**VIT_03s0038g02510, glycerate dehydrogenase in Vitis vinifera**

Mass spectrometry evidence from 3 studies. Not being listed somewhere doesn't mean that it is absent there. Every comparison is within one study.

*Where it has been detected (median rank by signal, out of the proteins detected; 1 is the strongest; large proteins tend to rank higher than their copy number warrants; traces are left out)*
leaf | rank 57 of 2900 (1 study)
leaf (Vitis vinifera with Grapevine red blotch virus) | rank 64 of 3000 (1 study)
young leaf | rank 61 of 2400 (1 study)
young leaf (Vitis vinifera with Grapevine red blotch virus) | rank 68 of 2400 (1 study)
berry skin (Vitis vinifera with Vitis berlandieri with Vitis riparia) | rank 380 of 1000 (1 study)
leaf petiole (Vitis vinifera with Grapevine red blotch virus) | rank 850 of 4000 (1 study)
leaf petiole | rank 1100 of 3900 (1 study)
berry skin | rank 640 of 1000 (1 study)

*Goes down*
veraison vs pre-veraison [berry mesocarp of Niagara Rosada grapevine]: 2.7× (n=3)
post-veraison vs pre-veraison [berry mesocarp of Niagara Rosada grapevine]: 2.4× (n=3)